E3 ubiquitin-protein ligase makorin (lep-2) in Caenorhabditis elegans

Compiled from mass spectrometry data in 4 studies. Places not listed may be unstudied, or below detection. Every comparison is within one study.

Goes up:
* day 6 vs day 0, wild type — insoluble protein aggregates from Caenorhabditis elegans — 1.6× (n=3)
* ufd-3 mutant vs wild type — whole Caenorhabditis elegans worms — 2× (n=3)

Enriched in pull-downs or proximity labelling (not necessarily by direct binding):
* UV-crosslinked vs non-crosslinked oligo(dT) capture, wild type — oligo(dT) pull-downs from young adult wild-type Caenorhabditis elegans worms — 19× (n=2)
* UV-crosslinked vs non-crosslinked oligo(dT) capture, vhl-1(ok161) mutant — oligo(dT) pull-downs from young adult vhl-1(ok161) mutant Caenorhabditis elegans worms — 80× (n=2)

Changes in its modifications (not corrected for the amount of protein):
* K248 ubiquitination (diGly remnant on lysine) (Q9N373): rpn-6 RNAi vs empty-vector RNAi — whole day-5 adult Caenorhabditis elegans worms — 4.3× higher (n=3)